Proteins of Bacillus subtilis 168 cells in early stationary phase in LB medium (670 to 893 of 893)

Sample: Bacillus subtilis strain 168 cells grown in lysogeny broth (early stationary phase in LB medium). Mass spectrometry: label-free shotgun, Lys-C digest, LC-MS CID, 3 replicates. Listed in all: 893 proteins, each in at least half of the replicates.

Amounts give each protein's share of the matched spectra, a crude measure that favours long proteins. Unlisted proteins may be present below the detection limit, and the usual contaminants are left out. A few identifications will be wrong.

| rank | gene | protein name | abundance (%) | detected in |
| --- | --- | --- | --- | --- |
| 670 | purS | Phosphoribosylformylglycinamidine synthase subunit PurS | 0.032 | 3/3 |
| 671 | mtnD | Acireductone dioxygenase | 0.032 | 3/3 |
| 672 | cheW | Chemotaxis protein CheW | 0.032 | 3/3 |
| 673 | rpsR | Small ribosomal subunit protein bS18 | 0.032 | 3/3 |
| 674 | ecsA | ABC transporter ATP-binding protein EcsA | 0.031 | 3/3 |
| 675 | cutI | DUF1775 domain-containing protein | 0.031 | 3/3 |
| 676 | B4122_3134 | Vitamin B12 ABC transporter B12-binding component BtuF | 0.031 | 3/3 |
| 677 | sirB | Sirohydrochlorin chelatase | 0.031 | 3/3 |
| 678 | ricA | Master regulator for biofilm formation | 0.031 | 3/3 |
| 679 | ppsR | Putative pyruvate, phosphate dikinase regulatory protein | 0.031 | 3/3 |
| 680 | speB | Agmatinase | 0.031 | 3/3 |
| 681 | speD | S-adenosylmethionine decarboxylase proenzyme | 0.031 | 3/3 |
| 682 | rsmA | Ribosomal RNA small subunit methyltransferase A | 0.031 | 3/3 |
| 683 | rimP | Ribosome maturation factor RimP | 0.031 | 3/3 |
| 684 | SC09_contig4orf01130 | NADPH-dependent reductase BacG | 0.031 | 3/3 |
| 685 | sdaAB | L-serine deaminase | 0.031 | 3/3 |
| 686 | B4122_2773 | Pseudouridine synthase | 0.031 | 3/3 |
| 687 | phoR | histidine kinase | 0.031 | 3/3 |
| 688 | yuzD | YuzD family protein | 0.031 | 3/3 |
| 689 | ridA | 2-iminobutanoate/2-iminopropanoate deaminase | 0.031 | 3/3 |
| 690 | galT | UDP-glucose--hexose-1-phosphate uridylyltransferase | 0.031 | 3/3 |
| 691 | trhO | Rhodanese-related sulfurtransferase | 0.031 | 3/3 |
| 692 | ytxJ | Bacillithiol system redox-active protein YtxJ | 0.031 | 3/3 |
| 693 | B4122_4518 | Deoxyribonuclease YcfH | 0.031 | 3/3 |
| 694 | yukJ | DUF2278 family protein | 0.031 | 3/3 |
| 695 | yneT | CoA-binding protein | 0.031 | 3/3 |
| 696 | B4122_2312 | NADH-dependent flavin oxidoreductase | 0.031 | 3/3 |
| 697 | J5227_09270 | Glutathione peroxidase | 0.031 | 3/3 |
| 698 | hmtB | Tautomerase | 0.031 | 3/3 |
| 699 | yjoB | ATPase YjoB | 0.031 | 3/3 |
| 700 | B4122_2810 | SPFH domain-containing protein | 0.03 | 3/3 |
| 701 | mntB | Manganese ABC transporter ATP-binding protein MntB | 0.03 | 3/3 |
| 702 | yutJ | NAD(P)/FAD-dependent oxidoreductase | 0.03 | 3/3 |
| 703 | ytkA | FixH family protein | 0.03 | 3/3 |
| 704 | dxr | 1-deoxy-D-xylulose 5-phosphate reductoisomerase | 0.029 | 2/3 |
| 705 | yihA | Probable GTP-binding protein EngB | 0.029 | 2/3 |
| 706 | gmuD | 6-phospho-beta-glucosidase | 0.029 | 2/3 |
| 707 | mnmA | tRNA-specific 2-thiouridylase MnmA | 0.029 | 2/3 |
| 708 | mnmG | tRNA uridine 5-carboxymethylaminomethyl modification enzyme MnmG | 0.029 | 2/3 |
| 709 | namA | NADPH dehydrogenase | 0.029 | 2/3 |
| 710 | galK | Galactokinase | 0.029 | 2/3 |
| 711 | ywdF | Glycosyltransferase family 2 protein | 0.029 | 2/3 |
| 712 | rsbRA | RsbR positive regulator of sigma-B | 0.029 | 2/3 |
| 713 | pbpB | serine-type D-Ala-D-Ala carboxypeptidase | 0.027 | 2/3 |
| 714 | opuAA | Quaternary amine transport ATP-binding protein | 0.027 | 3/3 |
| 715 | J5227_01095 | YqzD | 0.027 | 3/3 |
| 716 | yhfP | Acryloyl-CoA reductase | 0.027 | 3/3 |
| 717 | rluB | Pseudouridine synthase | 0.027 | 3/3 |
| 718 | rlbA | RNA binding protein | 0.027 | 3/3 |
| 719 | ysdB | Sigma W pathway protein YsdB | 0.027 | 3/3 |
| 720 | B4122_0991 | Long-chain-fatty-acid--CoA ligase | 0.027 | 3/3 |
| 721 | iolE | Inosose dehydratase | 0.027 | 3/3 |
| 722 | ybaK | Cys-tRNA(Pro) deacylase | 0.027 | 3/3 |
| 723 | J5227_13730 | Flavin reductase family protein | 0.027 | 3/3 |
| 724 | ybeY | Endoribonuclease YbeY | 0.026 | 2/3 |
| 725 | A0A2J0WJP0 | Two-component system response regulator MaeM | 0.025 | 2/3 |
| 726 | Q27YW4 | D-alanine racemase | 0.025 | 3/3 |
| 727 | rlmH | Ribosomal RNA large subunit methyltransferase H | 0.025 | 3/3 |
| 728 | yxeM | ABC transporter binding lipoprotein | 0.025 | 3/3 |
| 729 | SC09_Contig24orf00745 | Uncharacterized protein | 0.025 | 3/3 |
| 730 | tgt | Queuine tRNA-ribosyltransferase | 0.025 | 3/3 |
| 731 | ykuJ | YkuJ family protein | 0.025 | 3/3 |
| 732 | yycC | YycC family protein | 0.025 | 3/3 |
| 733 | B4122_3516 | Aspartokinase | 0.025 | 3/3 |
| 734 | mutS2 | Endonuclease MutS2 | 0.025 | 3/3 |
| 735 | rsbW | Serine-protein kinase RsbW | 0.025 | 3/3 |
| 736 | yueH | YueH family protein | 0.025 | 3/3 |
| 737 | rapZ | P-loop-containing kinase | 0.025 | 3/3 |
| 738 | lysA | Diaminopimelate decarboxylase | 0.025 | 3/3 |
| 739 | ypzJ | Zinc ribbon domain-containing protein | 0.025 | 3/3 |
| 740 | ymdB | 2',3'-cyclic-nucleotide 2'-phosphodiesterase | 0.025 | 3/3 |
| 741 | ylxF | Flagellar protein FlbB | 0.025 | 3/3 |
| 742 | yitK | Nucleotide-binding protein P5633_18465 | 0.025 | 3/3 |
| 743 | sdhB | succinate dehydrogenase | 0.025 | 3/3 |
| 744 | J5227_12290 | S9 family peptidase | 0.025 | 3/3 |
| 745 | mltG | Endolytic murein transglycosylase | 0.025 | 3/3 |
| 746 | coaBC | Bifunctional phosphopantothenoylcysteine decarboxylase/phosphopantothenate--cysteine ligase CoaBC | 0.025 | 3/3 |
| 747 | rph | Ribonuclease PH | 0.025 | 3/3 |
| 748 | atpH | F0F1 ATP synthase subunit delta | 0.025 | 3/3 |
| 749 | B4122_4419 | Permease IIC component | 0.025 | 3/3 |
| 750 | purR | Pur operon repressor | 0.025 | 3/3 |
| 751 | yjbL | UPF0738 protein B4122_0697 | 0.025 | 3/3 |
| 752 | B4122_2661 | Zinc metalloprotease | 0.025 | 3/3 |
| 753 | yvbH | PH domain-containing protein | 0.025 | 3/3 |
| 754 | cadA | Heavy metal translocating P-type ATPase | 0.025 | 3/3 |
| 755 | B4122_2430 | Membrane protein containing HD superfamily hydrolase domain | 0.025 | 3/3 |
| 756 | oppC | Oligopeptide ABC transporter permease OppC | 0.025 | 3/3 |
| 757 | P5658_00065 | PTS sugar transporter subunit IIB | 0.025 | 3/3 |
| 758 | rpmC | 50S ribosomal protein L29 | 0.025 | 3/3 |
| 759 | yqkB | Iron-sulfur cluster biosynthesis family protein | 0.025 | 3/3 |
| 760 | rbsC | Ribose ABC transporter permease RbsC | 0.025 | 3/3 |
| 761 | parE | DNA topoisomerase 4 subunit B | 0.025 | 3/3 |
| 762 | B4122_0287 | RsbR positive regulator of sigma-B | 0.025 | 3/3 |
| 763 | B4122_3132 | 3-oxoacyl-(Acyl-carrier protein) reductase | 0.025 | 3/3 |
| 764 | yktA | UPF0223 protein QL281_20500 | 0.025 | 3/3 |
| 765 | metN | Methionine ABC transporter ATP-binding protein MetN | 0.025 | 3/3 |
| 766 | B4122_4001 | DUF1510 domain-containing protein | 0.025 | 3/3 |
| 767 | fliT | Flagellar protein FliT | 0.025 | 3/3 |
| 768 | SC09_contig4orf00791 | Glycerol-3-phosphate cytidylyltransferase | 0.025 | 3/3 |
| 769 | tsaD | tRNA N6-adenosine threonylcarbamoyltransferase | 0.025 | 3/3 |
| 770 | B4122_3363 | KapB lipoprotein required for KinB pathway to sporulation | 0.025 | 3/3 |
| 771 | B4122_2096 | PTS system glucose-specific IIA component | 0.023 | 2/3 |
| 772 | spoVS | Stage V sporulation protein | 0.023 | 2/3 |
| 773 | ilvD | Dihydroxy-acid dehydratase | 0.023 | 2/3 |
| 774 | soj | Sporulation initiation inhibitor protein Soj | 0.023 | 2/3 |
| 775 | yjqA | PH domain-containing protein | 0.023 | 2/3 |
| 776 | yhdA | FMN-dependent NADPH-azoreductase | 0.023 | 2/3 |
| 777 | J5227_04220 | TetR family transcriptional regulator | 0.023 | 2/3 |
| 778 | B4122_3526 | Fatty acid degradation regulator YsiA TetR family | 0.023 | 2/3 |
| 779 | ysmA | Acyl-CoA thioesterase | 0.023 | 2/3 |
| 780 | murG | UDP-N-acetylglucosamine--N-acetylmuramyl-(pentapeptide) pyrophosphoryl-undecaprenol N-acetylglucosamine transferase | 0.023 | 2/3 |
| 781 | fliG | Flagellar motor switch protein FliG | 0.023 | 2/3 |
| 782 | B4122_2246 | Aldo/keto reductase | 0.023 | 2/3 |
| 783 | iolU | Scyllo-inositol 2-dehydrogenase | 0.023 | 2/3 |
| 784 | nucF | Acid sugar phosphatase | 0.023 | 2/3 |
| 785 | pcrB | Heptaprenylglyceryl phosphate synthase | 0.023 | 2/3 |
| 786 | J5227_22880 | Uncharacterized protein | 0.023 | 2/3 |
| 787 | SC09_Contig19orf00619 | Phage PBSX transcriptional regulator | 0.023 | 2/3 |
| 788 | coaA | Type I pantothenate kinase | 0.023 | 2/3 |
| 789 | B4122_3365 | cysteine-S-conjugate beta-lyase | 0.023 | 2/3 |
| 790 | yerB | DUF3048 domain-containing protein | 0.023 | 2/3 |
| 791 | tatAY | Sec-independent protein translocase protein TatA | 0.023 | 2/3 |
| 792 | B4122_2467 | Hydrolase HAD subfamily IIIA | 0.023 | 2/3 |
| 793 | trmB | tRNA (guanine-N(7)-)-methyltransferase | 0.023 | 2/3 |
| 794 | yozO | PH domain-containing protein | 0.021 | 2/3 |
| 795 | yrdA | DinB family protein | 0.021 | 2/3 |
| 796 | motB | Flagellar motor protein MotB | 0.021 | 2/3 |
| 797 | B4122_1072 | Aldo/keto reductase | 0.021 | 2/3 |
| 798 | B4122_4531 | Tellurite resistance protein | 0.021 | 2/3 |
| 799 | B4122_1694 | Maltodextrin-binding protein | 0.021 | 2/3 |
| 800 | yugH | Aminotransferase | 0.021 | 2/3 |
| 801 | nfo | Probable endonuclease 4 | 0.021 | 2/3 |
| 802 | scoC | HTH-type transcriptional regulator Hpr | 0.021 | 2/3 |
| 803 | ilvA | L-threonine dehydratase | 0.019 | 2/3 |
| 804 | hepS | Heptaprenyl diphosphate synthase component 1 | 0.019 | 2/3 |
| 805 | J5227_08920 | Menaquinol:cytochrome c reductase cytochrome c subunit | 0.019 | 2/3 |
| 806 | yvrH | Two-component system response regulator YvrH | 0.019 | 2/3 |
| 807 | yxxD | Type II toxin-antitoxin system antitoxin YxxD | 0.019 | 3/3 |
| 808 | J5227_08125 | Uncharacterized protein | 0.019 | 3/3 |
| 809 | J5227_17075 | YgcG family protein | 0.019 | 3/3 |
| 810 | SC09_Contig19orf00988 | Pyruvate carboxylase | 0.019 | 3/3 |
| 811 | A0A140G065 | histidine kinase | 0.019 | 3/3 |
| 812 | yubF | YiaA/YiaB family protein | 0.019 | 3/3 |
| 813 | P5658_16640 | Tetratricopeptide repeat protein | 0.019 | 3/3 |
| 814 | mtlA | PTS system mannitol-specific EIICB component | 0.019 | 3/3 |
| 815 | yneR | HesB/YadR/YfhF family protein | 0.019 | 3/3 |
| 816 | yfmJ | NADP-dependent oxidoreductase | 0.019 | 3/3 |
| 817 | mntH | Nramp family divalent metal transporter | 0.019 | 3/3 |
| 818 | narG | nitrate reductase (quinone) | 0.019 | 3/3 |
| 819 | tlpC | Methyl-accepting chemotaxis protein | 0.019 | 3/3 |
| 820 | ymaD | OsmC family protein | 0.019 | 3/3 |
| 821 | alsT | Alanine/glycine:cation symporter family protein | 0.019 | 3/3 |
| 822 | flaG | Flagellar protein FlaG | 0.019 | 3/3 |
| 823 | narJ | Nitrate reductase molybdenum cofactor assembly chaperone | 0.019 | 3/3 |
| 824 | dagK | Diacylglycerol kinase | 0.019 | 3/3 |
| 825 | ccpC | Transcriptional regulator CcpC | 0.019 | 3/3 |
| 826 | ribBA | Riboflavin biosynthesis protein RibBA | 0.019 | 3/3 |
| 827 | B4122_1137 | Amino acid transporter | 0.019 | 3/3 |
| 828 | rpmA | Large ribosomal subunit protein bL27 | 0.019 | 3/3 |
| 829 | mtrB | Transcription attenuation protein MtrB | 0.019 | 3/3 |
| 830 | xylA | Xylose isomerase | 0.019 | 3/3 |
| 831 | yhaM | 3'-5' exoribonuclease YhaM | 0.019 | 3/3 |
| 832 | B4122_1654 | Aliphatic amidase amiE | 0.019 | 3/3 |
| 833 | B4122_0698 | GTP diphosphokinase | 0.019 | 3/3 |
| 834 | purU | Formyltetrahydrofolate deformylase | 0.019 | 3/3 |
| 835 | ypiA | TPR-repeat-containing protein | 0.019 | 3/3 |
| 836 | bshC | Putative cysteine ligase BshC | 0.019 | 3/3 |
| 837 | ykrA | Cof-type HAD-IIB family hydrolase | 0.019 | 3/3 |
| 838 | B4122_0855 | Anti-sigma factor antagonist | 0.019 | 3/3 |
| 839 | rpsO | Small ribosomal subunit protein uS15 | 0.019 | 3/3 |
| 840 | mgsA | Methylglyoxal synthase | 0.019 | 3/3 |
| 841 | tagV | Cell envelope-associated transcriptional attenuator LytR-CpsA-Psr subfamily F2 | 0.019 | 3/3 |
| 842 | fakBB | DegV family protein | 0.019 | 3/3 |
| 843 | fakBA | DegV family protein | 0.019 | 3/3 |
| 844 | B4122_1172 | Phenazine biosynthesis protein PhzF like | 0.019 | 3/3 |
| 845 | rlmB | 23S rRNA (Guanosine(2251)-2'-O)-methyltransferase RlmB | 0.019 | 3/3 |
| 846 | crh | Catabolite repression HPr-like protein Crh | 0.019 | 3/3 |
| 847 | dppE | Dipeptide ABC transporter substrate-binding protein DppE | 0.019 | 3/3 |
| 848 | B4122_2348 | Rhodanese-like domain protein | 0.019 | 3/3 |
| 849 | yutD | YutD family protein | 0.019 | 3/3 |
| 850 | ykvS | YkvS family protein | 0.019 | 3/3 |
| 851 | J5227_12915 | DAK2 domain-containing protein | 0.019 | 3/3 |
| 852 | yckB | Transporter substrate-binding domain-containing protein | 0.019 | 3/3 |
| 853 | A3FMH1 | 2,3-dihydro-2,3-dihydroxybenzoate dehydrogenase | 0.019 | 3/3 |
| 854 | yfjT | SE1561 family protein | 0.019 | 3/3 |
| 855 | htpK | Transcriptional regulator HtpK | 0.019 | 3/3 |
| 856 | kduI | 4-deoxy-L-threo-5-hexosulose-uronate ketol-isomerase | 0.019 | 2/3 |
| 857 | yflT | General stress protein | 0.019 | 2/3 |
| 858 | flgL | Flagellar hook-associated protein FlgL | 0.019 | 2/3 |
| 859 | nrnA | 3,5-bisphosphate nucleotidase | 0.017 | 2/3 |
| 860 | B4122_4639 | N-acetyldiaminopimelate deacetylase | 0.017 | 2/3 |
| 861 | yojF | YojF family protein | 0.017 | 2/3 |
| 862 | fliW | Flagellar assembly factor FliW | 0.017 | 2/3 |
| 863 | rbfA | Ribosome-binding factor A | 0.017 | 2/3 |
| 864 | msrB | Peptide methionine sulfoxide reductase MsrB | 0.017 | 2/3 |
| 865 | rsmI | Ribosomal RNA small subunit methyltransferase I | 0.017 | 2/3 |
| 866 | spoIIAA | Anti-sigma F factor antagonist | 0.017 | 2/3 |
| 867 | B4122_2106 | YpoC-like domain-containing protein | 0.017 | 2/3 |
| 868 | B4122_0238 | Spore coat protein | 0.017 | 2/3 |
| 869 | fliH | Flagellar assembly protein FliH | 0.017 | 2/3 |
| 870 | yrzL | UPF0297 protein B4122_3991 | 0.017 | 2/3 |
| 871 | rho | Transcription termination factor Rho | 0.017 | 2/3 |
| 872 | ypoP | MarR family transcriptional regulator | 0.017 | 2/3 |
| 873 | nrdR | Transcriptional repressor NrdR | 0.017 | 2/3 |
| 874 | zur | FUR family transcriptional regulator | 0.017 | 2/3 |
| 875 | I0B4C5 | Protein RecA | 0.017 | 2/3 |
| 876 | smc | Chromosome partition protein Smc | 0.017 | 2/3 |
| 877 | SC09_Contig25orf00616 | Phage element (ICEBs1)transcriptional regulator (Xre family) | 0.017 | 2/3 |
| 878 | ywzC | UPF0741 protein B4122_4870 | 0.017 | 2/3 |
| 879 | levD | PTS fructose transporter subunit IIA | 0.017 | 2/3 |
| 880 | B4122_3522 | non-reducing end alpha-L-arabinofuranosidase | 0.017 | 2/3 |
| 881 | B4122_1757 | Mutator mutT protein (78-dihydro-8-oxoguanine-triphosphatase) | 0.017 | 2/3 |
| 882 | dck | Deoxyadenosine/deoxycytidine kinase | 0.017 | 2/3 |
| 883 | yrrN | Hydrolase | 0.017 | 2/3 |
| 884 | yclQ | Petrobactin ABC transporter substrate-binding protein YclQ | 0.017 | 2/3 |
| 885 | B4122_1871 | Cell envelope-associated transcriptional attenuator LytR-CpsA-Psr subfamily F2 | 0.017 | 2/3 |
| 886 | B4122_1525 | Response regulator aspartate phosphatase | 0.017 | 2/3 |
| 887 | yjbN | NAD kinase | 0.017 | 2/3 |
| 888 | B4122_2018 | Phage-encoded chromosome degrading nuclease YokF | 0.017 | 2/3 |
| 889 | B4122_1910 | RsbR positive regulator of sigma-B | 0.017 | 2/3 |
| 890 | A0AAP1H632 | Aminodeoxychorismate synthase component 1 | 0.017 | 2/3 |
| 891 | pbpH | Peptidoglycan D,D-transpeptidase FtsI family protein | 0.017 | 2/3 |
| 892 | A0A063X864 | Nitric oxide reductase activation protein NorQ | 0.017 | 2/3 |
| 893 | B4122_3054 | Lipoprotein | 0.017 | 2/3 |